Title: Bos taurus PIP4K2C Phosphatidylinositol 5-phosphate 4-kinase type-2 gamma [Q0P5F7]

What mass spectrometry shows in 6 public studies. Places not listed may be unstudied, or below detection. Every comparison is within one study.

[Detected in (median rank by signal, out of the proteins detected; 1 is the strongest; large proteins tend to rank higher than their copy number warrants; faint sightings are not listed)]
• kidney: no. 1800 of 5200 (1 study)
• blastocyst: no. 1600 of 2300 (1 study)
• arcuate nucleus: no. 2400 of 4300 (1 study)
• submandibular gland: no. 2100 of 3100 (1 study)
• MDBK cells (Bos taurus with Caprine alphaherpesvirus 1): no. 2100 of 3100 (1 study)
• MDBK cells: no. 2100 of 3100 (1 study)
• testis: no. 3000 of 4400 (1 study)